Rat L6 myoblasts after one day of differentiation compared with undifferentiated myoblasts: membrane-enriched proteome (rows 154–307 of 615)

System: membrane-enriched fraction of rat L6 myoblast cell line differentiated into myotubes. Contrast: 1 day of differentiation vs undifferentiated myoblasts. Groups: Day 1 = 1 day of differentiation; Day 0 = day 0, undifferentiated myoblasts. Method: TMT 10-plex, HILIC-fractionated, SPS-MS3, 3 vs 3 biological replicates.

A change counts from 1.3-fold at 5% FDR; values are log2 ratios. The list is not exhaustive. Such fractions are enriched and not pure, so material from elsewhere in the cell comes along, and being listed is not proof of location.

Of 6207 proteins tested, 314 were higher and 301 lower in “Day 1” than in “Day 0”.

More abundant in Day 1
  Rtn2 Reticulon-2 [Q6WN19]; +0.7, 3/3 agree
  Plpp1 Phospholipid phosphatase 1 [O08564]; +0.7, 2/2 agree
  Akap6 Isoform of Q9WVC7, A kinase (PRKA) anchor protein 6 [G3V6M0]; +0.7, 3/3 agree
  Bin1 Isoform of O08839, Myc box-dependent-interacting protein 1 [F1LMX1]; +0.7, 3/3 agree
  Psmg4 Protein Psmg4 [B2RZB8]; +0.7, 3/3 agree
  Slc4a3 Isoform of P23348, Anion exchange protein [G3V8P8]; +0.7, 2/2 agree
  Cav3 Caveolin-3 [P51638]; +0.7, 3/3 agree
  Ctsh Isoform of P00786, Pro-cathepsin H [A0A0G2K8H6]; +0.7, 3/3 agree
  Hfe2 Isoform of Q8N7M5, Hemochromatosis type 2 (Juvenile) (Human homolog) [Q5FWU4]; +0.7, 3/3 agree
  Gpr155 G protein-coupled receptor 155 (Predicted), isoform CRA_a [D3ZWM3]; +0.7, 3/3 agree
  St6gal1 Beta-galactoside alpha-2,6-sialyltransferase 1 [P13721]; +0.7, 3/3 agree
  Ano5 Anoctamin [F1LZ77]; +0.7, 3/3 agree
  Nsg2 Neuronal vesicle trafficking-associated protein 2 [Q3KR51]; +0.7, 2/2 agree
  Ttc5 Tetratricopeptide repeat protein 5 [Q5BK48]; +0.7, 2/2 agree
  Cdnf Cerebral dopamine neurotrophic factor [P0C5I0]; +0.7, 2/2 agree
  Npnt Protein Npnt [A0A0G2K8C1]; +0.7, 3/3 agree
  Ablim1 Isoform of F1LWK7, Protein Ablim1 [A0A0G2JW01]; +0.7, 3/3 agree
  Pacsin3 Protein Pacsin3 [G3V9N7]; +0.7, 3/3 agree
  Hsd11b1 11-beta-hydroxysteroid dehydrogenase 1 [P16232]; +0.7, 3/3 agree
  Myh3 Isoform of P12847, Myosin-3 [G3V6D8]; +0.7, 3/3 agree
  Sh2b1 Isoform of Q62985, SH2-B PH domain containing signaling mediator 1, isoform CRA_a [M0R617]; +0.7, 3/3 agree
  Q66H33 Uncharacterized protein C3orf38 homolog; +0.7, 2/2 agree
  Adgre5 Protein Adgre5 [A0A0G2JSI4]; +0.7, 3/3 agree
  Prkaca Isoform of P27791, Protein kinase, cAMP-dependent, catalytic, alpha [A1L1M0]; +0.6, 3/3 agree
  Ca3 Carbonic anhydrase 3 [P14141]; +0.6, 3/3 agree
  Npc1 Protein Npc1 [G3V7K5]; +0.6, 3/3 agree
  Galns N-acetylgalactosamine-6-sulfatase [Q32KJ6]; +0.6, 3/3 agree
  Josd2 Protein Josd2 [D4AD44]; +0.6, 3/3 agree
  Fxr1 RNA-binding protein FXR1 [Q5XI81]; +0.6, 3/3 agree
  CatL Isoform of P07154, Cathepsin L [I2FHN3]; +0.6, 3/3 agree
  Zfp532 Protein Zfp532 [A0A0G2JZQ5]; +0.6, 2/2 agree
  Mboat2 Membrane-bound glycerophospholipid O-acyltransferase 2 [Q3T1J2]; +0.6, 3/3 agree
  Slc22a17 Solute carrier family 22 member 17 [Q9P290]; +0.6, 3/3 agree
  Myl6b Isoform of M0RDP3, Protein Myl6b [D3ZHA7]; +0.6, 3/3 agree
  Olfml2a Protein Olfml2a [D3ZMR0]; +0.6, 3/3 agree
  Tpm1 Tropomyosin alpha-1 chain [P04692]; +0.6, 3/3 agree
  Palm2 Protein Palm2 [A0A096MIZ1]; +0.6, 3/3 agree
  Grtp1 Isoform of Q5XIB3, LRRGT00052 [Q6TXE7]; +0.6, 3/3 agree
  Hspb6 Heat shock protein beta-6 [P97541]; +0.6, 3/3 agree
  Chrd Chordin [Q63148]; +0.6, 3/3 agree
  Klhl31 Protein Klhl31 [D3ZLT6]; +0.6, 3/3 agree
  Cryab Alpha-crystallin B chain [P23928]; +0.6, 3/3 agree
  Ppap2a Isoform of O08564, Lipid phosphate phosphohydrolase 1 [G3V9Y2]; +0.6, 3/3 agree
  Bicd2 Bicaudal D homolog 2 (Drosophila) [Q496Z1]; +0.6, 3/3 agree
  Mtrr Methionine synthase reductase [Q498R1]; +0.6, 3/3 agree
  Tmem2 Protein Tmem2 [A0A0G2JZA7]; +0.6, 3/3 agree
  Dmpk Protein Dmpk [D3ZYV4]; +0.6, 3/3 agree
  Paqr8 Progestin and adipoQ receptor family member VIII [Q6AY03]; +0.6, 3/3 agree
  Spg21 Isoform of Q5XIC4, Maspardin [A0A0G2JW14]; +0.6, 3/3 agree
  Sync Protein Sync [D3ZM91]; +0.6, 3/3 agree
  Cavin4 Caveolae-associated protein 4 [B1PRL5]; +0.6, 3/3 agree
  Hsf1 Protein Hsf1 [F1MAF1]; +0.6, 3/3 agree
  Cacna1s Isoform of Q02485, Voltage-dependent L-type calcium channel subunit alpha-1S [M0RCE9]; +0.6, 3/3 agree
  Cnpy2 Canopy 2 homolog (Zebrafish) [A0JN30]; +0.6, 3/3 agree
  Rhod Protein Rhod [D4ADM8]; +0.6, 3/3 agree
  Tm7sf2 Protein Tm7sf2 [Q5BK21]; +0.6, 3/3 agree
  Tmem132a Isoform of Q80WF4, RCG47487, isoform CRA_b [G3V963]; +0.6, 3/3 agree
  Sgca Protein Sgca [D3ZDQ9]; +0.6, 3/3 agree
  N4bp3 Nedd4 binding protein 3 [Q3LUD3]; +0.6, 3/3 agree
  Klhl41 Kelch-like protein 41 [Q9ER30]; +0.6, 3/3 agree
  Tmem158 Transmembrane protein 158 [Q91XV7]; +0.6, 3/3 agree
  Nexn Isoform of Q9Z2J4, Nexilin [A0A0G2K6I3]; +0.6, 3/3 agree
  Pald1 Protein Pald1 [D3ZCT5]; +0.6, 3/3 agree
  Fhl1 Isoform of Q9WUH4, Four and a half LIM domains 1 [Q6P792]; +0.6, 3/3 agree
  Prkab2 Isoform of Q9QZH4, 5'-AMP-activated protein kinase subunit beta-2 [A0A0G2JVK3]; +0.6, 3/3 agree
  Ttf1 Homeobox protein Nkx-2.1 [D4A1Z7]; +0.6, 2/2 agree
  RGD1304884 Protein RGD1304884 [D4A3C2]; +0.6, 3/3 agree
  Ssu72 RNA polymerase II subunit A C-terminal domain phosphatase SSU72 [Q4KLK9]; +0.6, 3/3 agree
  Usp28 Ubiquitin carboxyl-terminal hydrolase 28 [D3ZJ96]; +0.6, 3/3 agree
  Deptor Protein Deptor [F1M8Y4]; +0.6, 3/3 agree
  Mpi Mannose-6-phosphate isomerase [Q68FX1]; +0.6, 3/3 agree
  Vamp5 Vesicle-associated membrane protein 5 [Q9Z2J5]; +0.6, 3/3 agree
  Nae1 Isoform of Q9Z1A5, NEDD8-activating enzyme E1 regulatory subunit [F1M7W7]; +0.5, 3/3 agree
  Gla Protein Gla [D3ZJF9]; +0.5, 3/3 agree
  Dtna Dystrobrevin [D4A772]; +0.5, 3/3 agree
  Camk2g Calcium/calmodulin-dependent protein kinase type II subunit gamma [P11730]; +0.5, 3/3 agree
  Notch1 Neurogenic locus notch homolog protein 1 [Q07008]; +0.5, 3/3 agree

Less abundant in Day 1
  Reck Protein Reck [A0A0G2JZ40]; -0.6, 3/3 agree
  Spry4 Protein Spry4 [D3ZJA3]; -0.6, 3/3 agree
  Rpl10a Large ribosomal subunit protein uL1 [P62907]; -0.6, 3/3 agree
  Hmox1 Heme oxygenase 1 [P06762]; -0.6, 3/3 agree
  Atm Ataxia telangiectasia mutated homolog (Human) (Mapped), isoform CRA_a [D4ACL8]; -0.6, 3/3 agree
  Cadm4 Cell adhesion molecule 4 [Q1WIM1]; -0.6, 3/3 agree
  Efnb2 Ephrin B2 [B2B9A9]; -0.6, 3/3 agree
  Mfap3 Microfibril-associated glycoprotein 3 [Q6AYF7]; -0.6, 3/3 agree
  Kntc1 Kinetochore associated 1 (Predicted) [D3ZVJ3]; -0.6, 3/3 agree
  Tspan6 Tetraspanin [B0BN20]; -0.6, 3/3 agree
  Col3a1 Collagen alpha-1(III) chain [P13941]; -0.6, 3/3 agree
  MGC108823 Interferon-gamma-inducible GTPase Ifgga3 protein [Q5FVQ6]; -0.6, 2/2 agree
  Ctnna1 Catenin (Cadherin associated protein), alpha 1 [Q5U302]; -0.6, 3/3 agree
  Oaf Out at first protein homolog [Q6AYE5]; -0.6, 3/3 agree
  H4c2 Histone H4 [P62804]; -0.6, 3/3 agree
  B4galt1 Isoform of P80225, Beta-1,4-galactosyltransferase 1 [G3V722]; -0.6, 3/3 agree
  Tfrc Transferrin receptor protein 1 [Q99376]; -0.6, 3/3 agree
  Dusp11 RNA/RNP complex-1-interacting phosphatase [Q4KM79]; -0.6, 2/2 agree
  Chst14 Carbohydrate (N-acetylgalactosamine 4-0) sulfotransferase 14 [B2GV63]; -0.6, 3/3 agree
  Alyref Protein Alyref [D3ZXH7]; -0.6, 3/3 agree
  Rgs19 Regulator of G-protein signaling 19 [O70521]; -0.6, 3/3 agree
  Gpc6 Protein Gpc6 [A0A096MJY1]; -0.6, 3/3 agree
  Srsf7 Protein Srsf7 [D4A720]; -0.6, 3/3 agree
  Lfng Beta-1,3-N-acetylglucosaminyltransferase lunatic fringe [Q924T4]; -0.6, 3/3 agree
  Tspan5 Tetraspanin-5 [Q68VK5]; -0.6, 3/3 agree
  Atp10a Phospholipid-transporting ATPase [A0A0G2JWQ8]; -0.6, 2/2 agree
  Rbmx RNA-binding motif protein, X chromosome [Q4V898]; -0.6, 3/3 agree
  Gng2 Guanine nucleotide-binding protein subunit gamma [M0RBJ0]; -0.6, 3/3 agree
  Col1a1 Collagen alpha-1(I) chain [P02454]; -0.6, 3/3 agree
  Srsf1 Protein Srsf1 [D4A9L2]; -0.6, 3/3 agree
  Cnbp CCHC-type zinc finger nucleic acid binding protein [P62634]; -0.6, 3/3 agree
  Ctnnb1 Isoform of Q9WU82, Catenin (Cadherin associated protein), beta 1, isoform CRA_a [A0A0G2JT93]; -0.6, 3/3 agree
  D3ZEP6 Uncharacterized protein; -0.6, 3/3 agree
  F2r Proteinase-activated receptor 1 [P26824]; -0.6, 3/3 agree
  Abcb1 ATP-dependent translocase ABCB1 [P43245]; -0.5, 3/3 agree
  Pkp1 Plakophilin 1 (Predicted) [D3ZY51]; -0.5, 3/3 agree
  Slc1a5 Isoform of D3ZJ25, Amino acid transporter [Q9Z1J7]; -0.5, 3/3 agree
  Vimp Isoform of Q8VHV8, Selenoprotein S [A0A0G2K953]; -0.5, 3/3 agree
  Fanci Protein Fanci [D3Z840]; -0.5, 3/3 agree
  Igsf3 Protein Igsf3 [A0A0G2K7L2]; -0.5, 3/3 agree
  Clmp CXADR-like membrane protein [Q8K1G0]; -0.5, 3/3 agree
  Ccn2 CCN family member 2 [Q9R1E9]; -0.5, 3/3 agree
  Cdh11 Protein Cdh11 [F1MAH6]; -0.5, 3/3 agree
  H1fx Protein H1fx [D3ZIX4]; -0.5, 3/3 agree
  Epha2 Eph receptor A2 (Predicted) [D3ZBN3]; -0.5, 3/3 agree
  RGD1563348 Protein RGD1563348 [A0A0G2K8K5]; -0.5, 3/3 agree
  Sv2a Synaptic vesicle glycoprotein 2A [Q02563]; -0.5, 3/3 agree
  Tsku Isoform of Q6QMY6, RCG39455, isoform CRA_a [G3V8X6]; -0.5, 3/3 agree
  Fus Fusion, derived from t(1216) malignant liposarcoma (Human) [Q5PQK2]; -0.5, 3/3 agree
  Armcx3 Isoform of Q5XID7, Armadillo repeat-containing X-linked protein 3 [A0A0G2KAU2]; -0.5, 3/3 agree
  P4ha3 Isoform of Q6W3E9, Prolyl 4-hydroxylase subunit alpha-3 [F1LQ79]; -0.5, 3/3 agree
  Hist1h2bo Histone H2B [A0A0G2JXI9]; -0.5, 3/3 agree
  Tpd52 Protein Tpd52 [A0A0G2K865]; -0.5, 3/3 agree
  Lgr4 Leucine-rich repeat-containing G-protein coupled receptor 4 [Q9Z2H4]; -0.5, 3/3 agree
  Gask1b Golgi-associated kinase 1B [Q6P7B4]; -0.5, 3/3 agree
  Rrs1 Ribosome biogenesis regulatory protein homolog [A1A5P2]; -0.5, 3/3 agree
  Ccdc71l Protein Ccdc71l [F1M119]; -0.5, 2/2 agree
  Gas6 Growth arrest-specific protein 6 [Q63772]; -0.5, 3/3 agree
  Hmga1 High mobility group protein HMG-I/HMG-Y [Q8K585]; -0.5, 3/3 agree
  Mbtps1 Membrane-bound transcription factor site-1 protease [Q9WTZ3]; -0.5, 3/3 agree
  Chsy1 Carbohydrate (Chondroitin) synthase 1 (Predicted) [D3ZRM3]; -0.5, 3/3 agree
  Ckap2 Protein Ckap2 [D3ZPD0]; -0.5, 3/3 agree
  Tenm3 Protein Tenm3 [F1LV44]; -0.5, 3/3 agree
  Reep3 Receptor expression-enhancing protein [D4A0H1]; -0.5, 3/3 agree
  Srsf3 Protein LOC100910660 [Q0ZFS8]; -0.5, 3/3 agree
  Naglu Protein Naglu [D3ZZL3]; -0.5, 3/3 agree
  Tmem17 Transmembrane protein 17 [Q5HZE5]; -0.5, 3/3 agree
  Cers4 Longevity assurance homolog 4 (S. cerevisiae) (Predicted) [D3ZU86]; -0.5, 3/3 agree
  Bet1l Isoform of O35152, BET1-like protein [A0A0G2JSM4]; -0.5, 3/3 agree
  Smo Protein smoothened [P97698]; -0.5, 3/3 agree
  Anxa2 Annexin A2 [Q07936]; -0.5, 3/3 agree
  Ddah1 N(G),N(G)-dimethylarginine dimethylaminohydrolase 1 [O08557]; -0.5, 3/3 agree
  Ncoa4 Nuclear receptor coactivator 4 [B1H215]; -0.5, 3/3 agree
  Car9 Carbonic anhydrase 9 (Predicted), isoform CRA_a [F7FL00]; -0.5, 3/3 agree
  Fmnl3 Protein Fmnl3 [A0A0G2JXC2]; -0.5, 3/3 agree
  RGD1566359 Protein RGD1566359 [M0R469]; -0.5, 3/3 agree
  Kif23 Isoform of D4AAG4, Kinesin-like protein [A0A0G2K7Y7]; -0.5, 3/3 agree